**Arabidopsis thaliana 2-oxoisovalerate dehydrogenase subunit beta 2, mitochondrial (DIN4)**

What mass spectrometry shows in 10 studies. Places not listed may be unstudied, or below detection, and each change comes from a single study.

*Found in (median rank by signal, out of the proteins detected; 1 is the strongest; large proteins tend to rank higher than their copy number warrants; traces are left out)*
seedling [#2800 of 6300 (3 studies, 2200 to 3800)]
shoot [#2400 of 3700 (1 study)]
seed [#3700 of 7800 (1 study)]
whole plant [#5400 of 8400 (2 studies, 4000 to 6700)]

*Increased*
Cvi-0 vs Col-0, imbibed seeds, polysomal fraction [seeds of Arabidopsis thaliana accession Cvi-0 vs seeds of Arabidopsis thaliana accession Col-0]: 3x (n=3)
var1-1 mutant vs wild type, under cold stress at 12 °C [whole Arabidopsis thaliana plants]: quantified only in var1 cold (n=3)
carbon starvation vs control with carbon [Arabidopsis thaliana Col-0 plants]: 14x (n=4)
carbon starvation vs control with carbon, in atg5 knockout [Arabidopsis thaliana plants]: 37x (n=4)
nitrogen starvation vs control with nitrogen, in atg5 knockout [Arabidopsis thaliana plants]: 2.3x (n=4)
carbon starvation vs control with carbon, in atg7 knockout [Arabidopsis thaliana plants]: 88x (n=4); this study has 3 more such comparisons

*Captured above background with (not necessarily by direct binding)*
mtIF3-HA pull-down vs wild-type control pull-down [anti-HA pull-downs from mitochondria purified from Arabidopsis thaliana]: quantified only in mtIF3-HA (n=2)